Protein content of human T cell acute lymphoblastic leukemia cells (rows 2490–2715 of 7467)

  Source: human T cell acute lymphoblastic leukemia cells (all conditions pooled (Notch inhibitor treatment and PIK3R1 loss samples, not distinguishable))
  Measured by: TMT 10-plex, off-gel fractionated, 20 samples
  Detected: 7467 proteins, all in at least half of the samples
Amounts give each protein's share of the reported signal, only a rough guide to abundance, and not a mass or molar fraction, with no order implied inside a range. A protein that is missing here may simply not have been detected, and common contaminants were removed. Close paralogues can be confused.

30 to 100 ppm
  AAAS (Aladin)
  AAR2 (Protein AAR2 homolog)
  AATF (Protein AATF)
  ACADSB (Short/branched chain specific acyl-CoA dehydrogenase, mitochondrial)
  ACYP1 (Acylphosphatase)
  ADD3 (Gamma-adducin)
  AGA (N(4)-(beta-N-acetylglucosaminyl)-L-asparaginase)
  AGAP2 (Arf-GAP with GTPase, ANK repeat and PH domain-containing protein 2)
  AKT2 (RAC-beta serine/threonine-protein kinase)
  AP2A2 (AP-2 complex subunit alpha-2)
  APPL1 (DCC-interacting protein 13-alpha)
  ARFGEF1 (Brefeldin A-inhibited guanine nucleotide-exchange protein 1)
  ARHGAP35 (Rho GTPase-activating protein 35)
  ARL1 (ADP-ribosylation factor-like protein 1)
  ARL2 (ADP-ribosylation factor-like protein 2)
  ASCC3 (Activating signal cointegrator 1 complex subunit 3)
  ATAD5 (ATPase family AAA domain-containing protein 5)
  ATP6V1F (V-type proton ATPase subunit F)
  B2M (Beta-2-microglobulin)
  BIN1 (Myc box-dependent-interacting protein 1)
  BLM (DNA helicase)
  BOP1 (Ribosome biogenesis protein BOP1)
  BRD1 (Bromodomain-containing protein 1)
  BRD3 (Bromodomain-containing protein 3)
  BRI3BP (BRI3-binding protein)
  BSDC1 (BSD domain-containing protein 1)
  CAAP1 (Caspase activity and apoptosis inhibitor 1)
  CANT1 (Soluble calcium-activated nucleotidase 1)
  CARMIL2 (Capping protein, Arp2/3 and myosin-I linker protein 2)
  CBX2 (Chromobox protein homolog 2)
  CBX4 (E3 SUMO-protein ligase CBX4)
  CC2D1B (Coiled-coil and C2 domain-containing protein 1B)
  CDCA5 (Sororin)
  CDK2AP1 (Cyclin-dependent kinase 2-associated protein 1)
  CENPI (Centromere protein I)
  CEP250 (Centrosome-associated protein CEP250)
  CEP290 (Centrosomal protein of 290 kDa)
  CHD6 (Chromodomain-helicase-DNA-binding protein 6)
  CHID1 (Chitinase domain-containing protein 1)
  CHMP3 (Charged multivesicular body protein 3)
  CISD1 (CDGSH iron-sulfur domain-containing protein 1)
  COMMD4 (COMM domain-containing protein 4)
  COPE (Coatomer subunit epsilon)
  COPG2 (Coatomer subunit gamma-2)
  COPS7B (COP9 signalosome complex subunit 7b)
  CPOX (Oxygen-dependent coproporphyrinogen-III oxidase, mitochondrial)
  CPPED1 (Serine/threonine-protein phosphatase CPPED1)
  CSTF1 (Cleavage stimulation factor subunit 1)
  CTHRC1 (Collagen triple helix repeat-containing protein 1)
  CTNNB1 (Catenin beta-1)
  CTSC (Dipeptidyl peptidase 1)
  CXXC1 (CXXC-type zinc finger protein 1)
  CYTH1 (Cytohesin-1)
  DCAF13 (DDB1- and CUL4-associated factor 13)
  DDX52 (Probable ATP-dependent RNA helicase DDX52)
  DENND4C (DENN domain-containing protein 4C)
  DHRS4 (Dehydrogenase/reductase SDR family member 4)
  DNAJC1 (DnaJ homolog subfamily C member 1)
  DNAJC13 (DnaJ homolog subfamily C member 13)
  DNTTIP1 (Deoxynucleotidyltransferase terminal-interacting protein 1)
  EIF1 (Eukaryotic translation initiation factor 1)
  ELP4 (Elongator complex protein 4)
  ENOPH1 (Enolase-phosphatase E1)
  ENSEMBL:ENSBTAP00000007350 ((Bos taurus) similar to Complement C4-A precursor)
  ENSEMBL:ENSBTAP00000034412 ((Bos taurus) similar to C4b-binding protein alpha chain)
  ERC1 (ELKS/Rab6-interacting/CAST family member 1)
  ERGIC1 (Endoplasmic reticulum-Golgi intermediate compartment protein 1)
  ERLEC1 (Endoplasmic reticulum lectin 1)
  EXOC5 (Exocyst complex component 5)
  EXOC6B (Exocyst complex component 6B)
  EXOSC7 (Exosome complex component RRP42)
  EXOSC8 (Exosome complex component RRP43)
  FAM32A (Protein FAM32A)
  FHIP2A (FHF complex subunit HOOK interacting protein 2A)
  FLYWCH2 (FLYWCH family member 2)
  FN3KRP (Ketosamine-3-kinase)
  FYTTD1 (UAP56-interacting factor)
  GDI1 (Rab GDP dissociation inhibitor alpha)
  GINS4 (DNA replication complex GINS protein SLD5)
  GLTP (Glycolipid transfer protein)
  GNPAT (Dihydroxyacetone phosphate acyltransferase)
  GPA33 (Cell surface A33 antigen)
  GPKOW (G-patch domain and KOW motifs-containing protein)
  GPX4 (Glutathione peroxidase)
  GTF2E1 (General transcription factor IIE subunit 1)
  GUSB (Beta-glucuronidase)
  HAUS8 (HAUS augmin-like complex subunit 8)
  HAX1 (HCLS1-associated protein X-1)
  HECTD1 (E3 ubiquitin-protein ligase HECTD1)
  HINT2 (Adenosine 5'-monophosphoramidase HINT2)
  HK2 (Hexokinase-2)
  IFIT5 (Interferon-induced protein with tetratricopeptide repeats 5)
  IMP4 (U3 small nucleolar ribonucleoprotein protein IMP4)
  ING4 (Inhibitor of growth protein 4)
  INTS4 (Integrator complex subunit 4)
  IRF2BP2 (Interferon regulatory factor 2-binding protein 2)
  ISG20L2 (Interferon-stimulated 20 kDa exonuclease-like 2)
  ISOC1 (Isochorismatase domain-containing protein 1)
  KHDC4 (KH homology domain-containing protein 4)
  KIF23 (Kinesin-like protein KIF23)
  KLC4 (Kinesin light chain 4)
  KNOP1 (Lysine-rich nucleolar protein 1)
  LGALS8 (Galectin-8)
  LIPA (Lysosomal acid lipase/cholesteryl ester hydrolase)
  LOC105372481 (Endogenous retrovirus group K3 member 1)
  MAK16 (Protein MAK16 homolog)
  MAP2K4 (Dual specificity mitogen-activated protein kinase kinase 4)
  MCCC1 (Methylcrotonoyl-CoA carboxylase subunit alpha, mitochondrial)
  MCUR1 (Mitochondrial calcium uniporter regulator 1)
  MECR (Enoyl-[acyl-carrier-protein] reductase, mitochondrial)
  MED13L (Mediator of RNA polymerase II transcription subunit 13)
  MGA (MAX gene-associated protein)
  MORC3 (MORC family CW-type zinc finger protein 3)
  MORF4L2 (Mortality factor 4-like protein 2)
  MPRIP (Myosin phosphatase Rho-interacting protein)
  MRI1 (Methylthioribose-1-phosphate isomerase)
  MRPL24 (Large ribosomal subunit protein uL24m)
  MRPL39 (Large ribosomal subunit protein mL39)
  MRPL45 (39S ribosomal protein L45, mitochondrial)
  MRPL48 (Large ribosomal subunit protein mL48)
  MZT2B (Mitotic-spindle organizing protein 2B)
  NAA25 (N-alpha-acetyltransferase 25, NatB auxiliary subunit)
  NCLN (BOS complex subunit NCLN)
  NCOA6 (Nuclear receptor coactivator 6)
  NDUFA12 (NADH dehydrogenase [ubiquinone] 1 alpha subcomplex subunit 12)
  NDUFB1 (NADH dehydrogenase [ubiquinone] 1 beta subcomplex subunit 1)
  NEK9 (Serine/threonine-protein kinase Nek9)
  NFYC (Nuclear transcription factor Y subunit gamma)
  NVL (Nuclear valosin-containing protein-like)
  OCIAD1 (OCIA domain-containing protein 1)
  OGFOD1 (Prolyl 3-hydroxylase OGFOD1)
  ORC2 (Origin recognition complex subunit 2)
  P3H1 (Prolyl 3-hydroxylase 1)
  PAPOLA (Poly(A) polymerase alpha)
  PARG (Poly(ADP-ribose) glycohydrolase)
  PARN (Poly(A)-specific ribonuclease PARN)
  PC (Pyruvate carboxylase, mitochondrial)
  PCNT (Pericentrin)
  PDCL3 (Phosducin-like protein 3)
  PDLIM1 (PDZ and LIM domain protein 1)
  PDRG1 (p53 and DNA damage-regulated protein 1)
  PDZD8 (PDZ domain-containing protein 8)
  PELO (Protein pelota homolog)
  PEX14 (Peroxisomal membrane protein PEX14)
  PIKFYVE (1-phosphatidylinositol 3-phosphate 5-kinase)
  PLK1 (Serine/threonine-protein kinase PLK1)
  POLD2 (DNA polymerase delta subunit 2)
  POLR2C (DNA-directed RNA polymerase II subunit RPB3)
  POLR3A (DNA-directed RNA polymerase III subunit RPC1)
  POLR3B (DNA-directed RNA polymerase III subunit RPC2)
  POMP (Proteasome maturation protein)
  PPIP5K2 (Inositol hexakisphosphate and diphosphoinositol-pentakisphosphate kinase 2)
  PPP1R21 (Protein phosphatase 1 regulatory subunit 21)
  PRKRA (Interferon-inducible double-stranded RNA-dependent protein kinase activator A)
  PTTG1IP (Pituitary tumor-transforming gene 1 protein-interacting protein)
  RAB22A (Ras-related protein Rab-22A)
  RAB3GAP1 (Rab3 GTPase-activating protein catalytic subunit)
  RABGEF1 (Rab5 GDP/GTP exchange factor)
  RAC1 (Ras-related C3 botulinum toxin substrate 1)
  RAF1 (RAF proto-oncogene serine/threonine-protein kinase)
  RALA (Ras-related protein Ral-A)
  RAP1GAP2 (Rap1 GTPase-activating protein 2)
  RB1CC1 (RB1-inducible coiled-coil protein 1)
  RBPJ (Recombining binding protein suppressor of hairless)
  RHOT1 (Mitochondrial Rho GTPase 1)
  RRP8 (Ribosomal RNA-processing protein 8)
  RSBN1L (Lysine-specific demethylase RSBN1L)
  RSU1 (Ras suppressor protein 1)
  SACS (Sacsin)
  SCD (Stearoyl-CoA desaturase)
  SCML2 (Sex comb on midleg-like protein 2)
  SEC24B (Protein transport protein Sec24B)
  SEC61B (Protein transport protein Sec61 subunit beta)
  SERF2 (Small EDRK-rich factor 2)
  SH3GL1 (Endophilin-A2)
  SHOC2 (Leucine-rich repeat protein SHOC-2)
  SIRT1 (NAD-dependent protein deacetylase sirtuin-1)
  SLC12A2 (Solute carrier family 12 member 2)
  SLC25A11 (Mitochondrial 2-oxoglutarate/malate carrier protein)
  SLC25A12 (Electrogenic aspartate/glutamate antiporter SLC25A12, mitochondrial)
  SLC25A20 (Mitochondrial carnitine/acylcarnitine carrier protein)
  SLC35E2B (Solute carrier family 35 member E2B)
  SLMAP (Sarcolemmal membrane-associated protein)
  SMARCB1 (SWI/SNF-related matrix-associated actin-dependent regulator of chromatin subfamily B member 1)
  SMG6 (Telomerase-binding protein EST1A)
  SNAP23 (Synaptosomal-associated protein 23)
  SNRNP27 (U4/U6.U5 small nuclear ribonucleoprotein 27 kDa protein)
  SNTB2 (Beta-2-syntrophin)
  SORT1 (Sortilin)
  SP100 (Nuclear autoantigen Sp-100)
  STAU2 (Double-stranded RNA-binding protein Staufen homolog 2)
  STK38 (Serine/threonine-protein kinase 38)
  TAF7 (Transcription initiation factor TFIID subunit 7)
  TARS2 (Threonine--tRNA ligase, mitochondrial)
  TATDN1 (Deoxyribonuclease TATDN1)
  TBCD (Tubulin-specific chaperone D)
  TERF2 (Telomeric repeat-binding factor 2)
  TIMM13 (Mitochondrial import inner membrane translocase subunit Tim13)
  TIPIN (TIMELESS-interacting protein)
  TMED8 (Protein TMED8)
  TMEM43 (Transmembrane protein 43)
  TNPO2 (Transportin-2)
  TOX4 (TOX high mobility group box family member 4)
  TP53RK (EKC/KEOPS complex subunit TP53RK)
  TRAPPC3 (Trafficking protein particle complex subunit 3)
  TRAPPC8 (Trafficking protein particle complex subunit 8)
  TRIP6 (Thyroid receptor-interacting protein 6)
  TRMT6 (tRNA (adenine(58)-N(1))-methyltransferase non-catalytic subunit TRM6)
  TTC9C (Tetratricopeptide repeat protein 9C)
  TUBB6 (Tubulin beta-6 chain)
  UBN2 (Ubinuclein-2)
  UBQLN2 (Ubiquilin-2)
  USP19 (Ubiquitin carboxyl-terminal hydrolase 19)
  UTP25 (U3 small nucleolar RNA-associated protein 25 homolog)
  VEZF1 (Vascular endothelial zinc finger 1)
  VPS13A (Intermembrane lipid transfer protein VPS13A)
  VPS53 (Vacuolar protein sorting-associated protein 53 homolog)
  VWA9 (Integrator complex subunit 14)
  ZC3H4 (Zinc finger CCCH domain-containing protein 4)
  ZFP91 (E3 ubiquitin-protein ligase ZFP91)
  ZMYND11 (Zinc finger MYND domain-containing protein 11)
  ZNF207 (BUB3-interacting and GLEBS motif-containing protein ZNF207)
  ZNF217 (Zinc finger protein 217)
  ZNF385A (Zinc finger protein 385A)
  ZNF512B (Zinc finger protein 512B)
  ZNF706 (Zinc finger protein 706)